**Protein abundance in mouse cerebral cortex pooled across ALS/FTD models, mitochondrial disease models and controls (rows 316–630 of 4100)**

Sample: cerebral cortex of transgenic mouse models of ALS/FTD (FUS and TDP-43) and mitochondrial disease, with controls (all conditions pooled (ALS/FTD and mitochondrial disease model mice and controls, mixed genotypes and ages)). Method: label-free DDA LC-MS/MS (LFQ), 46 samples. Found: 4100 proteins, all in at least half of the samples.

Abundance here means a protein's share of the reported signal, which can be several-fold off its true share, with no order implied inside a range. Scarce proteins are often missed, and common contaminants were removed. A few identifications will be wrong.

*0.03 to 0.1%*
Gene	Name
2900026A02Rik	RIKEN cDNA 2900026A02 gene
Aak1	AP2-associated protein kinase 1
Acsl6	Long-chain-fatty-acid--CoA ligase
Actr1b	Beta-centractin
Ak1	Adenylate kinase isoenzyme 1
Akr1a1	Aldo-keto reductase family 1 member A1
Akr1b1	Aldo-keto reductase family 1 member B1
Aldh1l1	Cytosolic 10-formyltetrahydrofolate dehydrogenase
Aldh2	Aldehyde dehydrogenase, mitochondrial
Apoa1	Apolipoprotein A-I
Arpc1a	Actin-related protein 2/3 complex subunit 1A
Arpc2	Actin-related protein 2/3 complex subunit 2
Arpc4	Actin-related protein 2/3 complex subunit 4
Asrgl1	Isoaspartyl peptidase/L-asparaginase
Atp2b3	Calcium-transporting ATPase
Atp5f1d	ATP synthase F(1) complex subunit delta, mitochondrial
Atp5mf	ATP synthase F(0) complex subunit f, mitochondrial
Atp6v1d	V-type proton ATPase subunit D
Atp6v1g2	V-type proton ATPase subunit G 2
Bin1	Myc box-dependent-interacting protein 1
Cadm2	Cell adhesion molecule 2
Cadm3	Cell adhesion molecule 3
Canx	Calnexin
Cct2	T-complex protein 1 subunit beta
Cct4	T-complex protein 1 subunit delta
Cct5	T-complex protein 1 subunit epsilon
Cct6a	T-complex protein 1 subunit zeta
Cct7	T-complex protein 1 subunit eta
Cd81	CD81 antigen
Cldn11	Claudin-11
Clta	Clathrin light chain
Cltb	Clathrin light chain B
Coro1a	Coronin-1A
Cplx1	Complexin-1
Csrp1	Cysteine and glycine-rich protein 1
Ctnnb1	Catenin beta-1
Cyrib	CYFIP-related Rac1 interactor B
Dbi	Acyl-CoA-binding protein
Dbn1	Drebrin
Dctn1	Dynactin subunit 1
Dctn2	Dynactin subunit 2
Ddah1	N(G),N(G)-dimethylarginine dimethylaminohydrolase 1
Ddx5	Probable ATP-dependent RNA helicase DDX5
Dlg2	Disks large homolog 2
Dmxl2	DmX-like protein 2
Dnajc5	DnaJ homolog subfamily C member 5
Dnm3	Dynamin-3
Dpysl4	Dihydropyrimidinase-related protein 4
Dpysl5	Dihydropyrimidinase-related protein 5
Dstn	Destrin
Efhd2	EF-hand domain-containing protein D2
Eif4a1	Eukaryotic initiation factor 4A-I
Eif5a	Eukaryotic translation initiation factor 5A-1
Epb41l1	Band 4.1-like protein 1
Epb41l2	Band 4.1-like protein 2
Etfa	Electron transfer flavoprotein subunit alpha, mitochondrial
Fkbp1a	Peptidyl-prolyl cis-trans isomerase FKBP1A
Fth1	Ferritin heavy chain
Gatd3	Glutamine amidotransferase-like class 1 domain-containing protein 3, mitochondrial
Glo1	Lactoylglutathione lyase
Gm20425	
Gnaq	Guanine nucleotide-binding protein G(q) subunit alpha
Gpm6b	Neuronal membrane glycoprotein M6-b
Gstm5	Glutathione S-transferase Mu 5
Hadha	Trifunctional enzyme subunit alpha, mitochondrial
Hint1	Adenosine 5'-monophosphoramidase HINT1
Hpca	Neuron-specific calcium-binding protein hippocalcin
Hpcal1	Hippocalcin-like protein 1
Impa1	Inositol monophosphatase 1
Map2k1	Dual specificity mitogen-activated protein kinase kinase 1
Mapre3	Microtubule-associated protein RP/EB family member 3
Matr3	Matrin-3
Mtatp8	ATP synthase F(0) complex subunit 8
Mtch2	Mitochondrial carrier homolog 2
Napa	Alpha-soluble NSF attachment protein
Napg	Gamma-soluble NSF attachment protein
Ndufa10	NADH dehydrogenase [ubiquinone] 1 alpha subcomplex subunit 10, mitochondrial
Ndufa13	NADH dehydrogenase [ubiquinone] 1 alpha subcomplex subunit 13
Ndufa8	NADH dehydrogenase [ubiquinone] 1 alpha subcomplex subunit 8
Ndufb10	NADH dehydrogenase [ubiquinone] 1 beta subcomplex subunit 10
Ndufs3	NADH dehydrogenase [ubiquinone] iron-sulfur protein 3, mitochondrial
Ndufv2	NADH dehydrogenase [ubiquinone] flavoprotein 2, mitochondrial
Ntm	Neurotrimin
Otub1	Ubiquitin thioesterase OTUB1
P3h2	Prolyl 3-hydroxylase 2
Pabpc1	Polyadenylate-binding protein 1
Pafah1b1	Platelet-activating factor acetylhydrolase IB subunit beta
Palm	Paralemmin-1
Pcbp1	Poly(rC)-binding protein 1
Pdxk	Pyridoxal kinase
Pfn2	Profilin-2
Phb1	Prohibitin 1
Phb2	Prohibitin-2
Phf24	PHD finger protein 24
Phgdh	D-3-phosphoglycerate dehydrogenase
Phyhipl	Phytanoyl-CoA hydroxylase-interacting protein-like
Pitpna	Phosphatidylinositol transfer protein alpha isoform
Ppp1cb	Serine/threonine-protein phosphatase PP1-beta catalytic subunit
Ppp2cb	Serine/threonine-protein phosphatase 2A catalytic subunit beta isoform
Prdx3	Thioredoxin-dependent peroxide reductase, mitochondrial
Prkar2b	cAMP-dependent protein kinase type II-beta regulatory subunit
Prkcb	Protein kinase C beta type
Prkcg	Protein kinase C gamma type
Psap	Prosaposin
Psat1	Phosphoserine aminotransferase
Ptprz1	Receptor-type tyrosine-protein phosphatase zeta
Pura	Transcriptional activator protein Pur-alpha
Rab11b/Rab11a	Ras-related protein Rab-11B
Rab14	Ras-related protein Rab-14
Rab1a	small monomeric GTPase
Rab5a	Ras-related protein Rab-5A
Rab7a	Ras-related protein Rab-7a
Rack1	Small ribosomal subunit protein RACK1
Ran	GTP-binding nuclear protein Ran
Rap1a	Ras-related protein Rap-1A
Rhoa	Transforming protein RhoA
Rph3a	Rabphilin-3A
Rpl4	Large ribosomal subunit protein uL4
Rps3	Small ribosomal subunit protein uS3
Scrn1	Secernin-1
Sdhb	Succinate dehydrogenase [ubiquinone] iron-sulfur subunit, mitochondrial
Septin3	Neuronal-specific septin-3
Septin8	Septin 8
Sirpa	Tyrosine-protein phosphatase non-receptor type substrate 1
Stmn1	Stathmin
Suclg1	Succinate--CoA ligase [ADP/GDP-forming] subunit alpha, mitochondrial
Sv2b	Synaptic vesicle glycoprotein 2B
Syngap1	Ras/Rap GTPase-activating protein SynGAP
Syngr3	Synaptogyrin-3
Taldo1	Transaldolase
Tcp1	T-complex protein 1 subunit alpha
Tomm70	Mitochondrial import receptor subunit TOM70
Tppp3	Tubulin polymerization-promoting protein family member 3
Tubb6	Tubulin beta-6 chain
Txn	Thioredoxin
Ube2v1	Ubiquitin-conjugating enzyme E2 variant 1
Usp5	Ubiquitin carboxyl-terminal hydrolase 5
Vps35	Vacuolar protein sorting-associated protein 35

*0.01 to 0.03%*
Symbol	Name
Aars1	Alanine--tRNA ligase, cytoplasmic
Acadl	Long-chain specific acyl-CoA dehydrogenase, mitochondrial
Acsbg1	Long-chain-fatty-acid--CoA ligase ACSBG1
Ahcy	Adenosylhomocysteinase
Ahnak2	
Aldh6a1	Methylmalonate-semialdehyde/malonate-semialdehyde dehydrogenase [acylating], mitochondrial
Aldh7a1	Alpha-aminoadipic semialdehyde dehydrogenase
Anxa2	Annexin A2
Ap1b1	AP-1 complex subunit beta-1
Ap2s1	AP-2 complex subunit sigma
Ap3b2	AP-3 complex subunit beta-2
Ap3d1	AP-3 complex subunit delta-1
Apoe	Apolipoprotein E
Atp2b4	Plasma membrane calcium-transporting ATPase 4
Atp5mg	ATP synthase F(0) complex subunit g, mitochondrial
Atp5mk	ATP synthase F(0) complex subunit k, mitochondrial
Atp6v0c	V-type proton ATPase 16 kDa proteolipid subunit c
Atp6v1f	V-type proton ATPase subunit F
Atp8a1	Phospholipid-transporting ATPase IA
Auh	Methylglutaconyl-CoA hydratase, mitochondrial
Baiap2	BAR/IMD domain-containing adapter protein 2
Bcas1	Breast carcinoma-amplified sequence 1 homolog
Cacna2d1	Voltage-dependent calcium channel subunit alpha-2/delta-1
Calb1	Calbindin
Camk2g	Calcium/calmodulin-dependent protein kinase type II subunit gamma
Cap2	Adenylyl cyclase-associated protein 2
Cbr1	Carbonyl reductase [NADPH] 1
Cd9	CD9 antigen
Cdk5	Cyclin-dependent kinase 5
Clasp2	CLIP-associating protein 2
Cnrip1	CB1 cannabinoid receptor-interacting protein 1
Cntnap1	Contactin-associated protein 1
Cpne6	Copine-6
Crnkl1	Crooked neck-like protein 1
Ctbp1	C-terminal-binding protein 1
Ctnna2	Catenin alpha-2
Ctsd	Cathepsin D
Dars1	Aspartate--tRNA ligase, cytoplasmic
Dclk1	Serine/threonine-protein kinase DCLK1
Ddt	D-dopachrome decarboxylase
Ddx39b	Spliceosome RNA helicase Ddx39b
Dnajc6	Auxilin
Dnm2	Dynamin-2
Dpp10	Inactive dipeptidyl peptidase 10
Dpp6	A-type potassium channel modulatory protein DPP6
Dync1li1	Cytoplasmic dynein 1 light intermediate chain 1
Echs1	Enoyl-CoA hydratase, mitochondrial
Ehd3	EH domain-containing protein 3
Eif4h	Eukaryotic translation initiation factor 4H
Etfb	Electron transfer flavoprotein subunit beta
Fabp3	Fatty acid-binding protein, heart
Fbxo2	F-box only protein 2
Gap43	Neuromodulin
Ggt7	Glutathione hydrolase 7
Glod4	Glyoxalase domain-containing protein 4
Gnai1	Guanine nucleotide-binding protein G(i) subunit alpha-1
Gnaz	Guanine nucleotide-binding protein G(z) subunit alpha
Gpd1l	Glycerol-3-phosphate dehydrogenase 1-like protein
Gphn	Gephyrin
Gria2	Glutamate receptor 2
H1-4	Histone H1.4
Hadhb	Trifunctional enzyme subunit beta, mitochondrial
Hmgb1	High mobility group protein B1
Hnrnpd	Heterogeneous nuclear ribonucleoprotein D0
Hnrnph1	Heterogeneous nuclear ribonucleoprotein H
Hnrnpl	Heterogeneous nuclear ribonucleoprotein L
Hnrnpm	Heterogeneous nuclear ribonucleoprotein M
Homer1	Homer protein homolog 1
Hpcal4	Hippocalcin-like protein 4
Hprt1	Hypoxanthine-guanine phosphoribosyltransferase
Idh1	Isocitrate dehydrogenase [NADP] cytoplasmic
Idh2	Isocitrate dehydrogenase [NADP], mitochondrial
Igsf8	Immunoglobulin superfamily member 8
Kif21a	Kinesin-like protein KIF21A
Kif5c	Kinesin heavy chain isoform 5C
Kpnb1	Importin subunit beta-1
Lancl2	LanC-like protein 2
Lap3	Cytosol aminopeptidase
Lasp1	LIM and SH3 domain protein 1
Letm1	Mitochondrial proton/calcium exchanger protein
Lgi1	Leucine-rich glioma-inactivated protein 1
Lmna	Prelamin-A/C
Lrpprc	Leucine-rich PPR motif-containing protein, mitochondrial
Lsamp	Limbic system-associated membrane protein
Lta4h	Leukotriene A-4 hydrolase
Macf1	Microtubule-actin cross-linking factor 1, isoforms 1/2/3/4
Map1lc3a	Microtubule-associated protein 1 light chain 3 alpha
Map4	Microtubule-associated protein 4
Mgst3	Glutathione S-transferase 3, mitochondrial
Mobp	Myelin-associated oligodendrocyte basic protein
Msn	Moesin
Mtpn	Myotrophin
Myl12b	Myosin regulatory light chain 12B
Myl6	Myosin light polypeptide 6
Nars1	Asparagine--tRNA ligase, cytoplasmic
Ncald	Neurocalcin-delta
Ncan	Neurocan core protein
Ncl	Nucleolin
Ndufa12	NADH dehydrogenase [ubiquinone] 1 alpha subcomplex subunit 12
Ndufa2	NADH dehydrogenase [ubiquinone] 1 alpha subcomplex subunit 2
Ndufa6	NADH dehydrogenase [ubiquinone] 1 alpha subcomplex subunit 6
Ndufb7	NADH dehydrogenase [ubiquinone] 1 beta subcomplex subunit 7
Ndufb8	NADH dehydrogenase [ubiquinone] 1 beta subcomplex subunit 8, mitochondrial
Ndufb9	NADH dehydrogenase [ubiquinone] 1 beta subcomplex subunit 9
Ndufc2	NADH dehydrogenase [ubiquinone] 1 subunit C2
Ndufs5	NADH dehydrogenase [ubiquinone] iron-sulfur protein 5
Negr1	Neuronal growth regulator 1
Nipsnap1	Protein NipSnap homolog 1
Omg	Oligodendrocyte-myelin glycoprotein
Opcml	Opioid binding protein/cell adhesion molecule-like
Oxr1	Oxidation resistance protein 1
P4hb	Protein disulfide-isomerase
Pak1	Serine/threonine-protein kinase PAK 1
Pcbp2	Poly(rC)-binding protein 2
Pcmt1	Protein-L-isoaspartate(D-aspartate) O-methyltransferase
Pdhx	Pyruvate dehydrogenase protein X component, mitochondrial
Pfkl	ATP-dependent 6-phosphofructokinase, liver type
Pgm2l1	Glucose 1,6-bisphosphate synthase
Pi4ka	Phosphatidylinositol 4-kinase alpha
Pls3	Plastin-3
Ppa1	Inorganic pyrophosphatase
Ppp1r7	Protein phosphatase 1 regulatory subunit 7
Prkaca	cAMP-dependent protein kinase catalytic subunit alpha
Prph	Peripherin
Psd3	PH and SEC7 domain-containing protein 3
Psma1	Proteasome subunit alpha type-1
Psma5	Proteasome subunit alpha type-5
Psma6	Proteasome subunit alpha type-6
Psma7	Proteasome subunit alpha type-7
Psmb1	Proteasome subunit beta type-1
Ptges3	Prostaglandin E synthase 3
Rab3c	Ras-related protein Rab-3C
Rab8a	Ras-related protein Rab-8A
Rala	Ras-related protein Ral-A
Rhob	Rho-related GTP-binding protein RhoB
Rida	2-iminobutanoate/2-iminopropanoate deaminase
Rpl13	Large ribosomal subunit protein eL13
Rpl7a	Large ribosomal subunit protein eL8
Rplp0	Large ribosomal subunit protein uL10
Rplp2	Large ribosomal subunit protein P2
Rps12	Small ribosomal subunit protein eS12
Rps16	Small ribosomal subunit protein uS9
Rps2	Small ribosomal subunit protein uS5
Rps3a	Small ribosomal subunit protein eS1
Rps4x	Small ribosomal subunit protein eS4
Rps8	Small ribosomal subunit protein eS8
Rps9	Small ribosomal subunit protein uS4
Rpsa	Small ribosomal subunit protein uS2
Rufy3	Protein RUFY3
Samm50	Sorting and assembly machinery component 50 homolog
Sars1	Serine--tRNA ligase, cytoplasmic
Scamp1	Secretory carrier-associated membrane protein 1
Septin11	Septin-11
Sfpq	Splicing factor, proline- and glutamine-rich
Sfxn5	Sideroflexin-5
Sh3glb2	Endophilin-B2
Skp1	S-phase kinase-associated protein 1
Slc12a2	Solute carrier family 12 member 2
Slc17a6	Vesicular glutamate transporter 2
Slc32a1	Vesicular inhibitory amino acid transporter
Slc6a1	Sodium- and chloride-dependent GABA transporter 1
Srcin1	SRC kinase signaling inhibitor 1
St13	Hsc70-interacting protein
Syngr1	Synaptogyrin-1
Synm	Synemin
Synpo	Synaptopodin
Syt2	Synaptotagmin-2
Tln2	Talin-2
Tmod2	Tropomodulin-2
Tpp2	Tripeptidyl-peptidase 2
Tst	Thiosulfate sulfurtransferase
Uqcr10	Cytochrome b-c1 complex subunit 9
Usp9x	Ubiquitin carboxyl-terminal hydrolase 9X
Vapa	Vesicle-associated membrane protein-associated protein A
Vapb	Vesicle-associated membrane protein-associated protein B
Vat1l	Synaptic vesicle membrane protein VAT-1 homolog-like
Wdr7	WD repeat-containing protein 7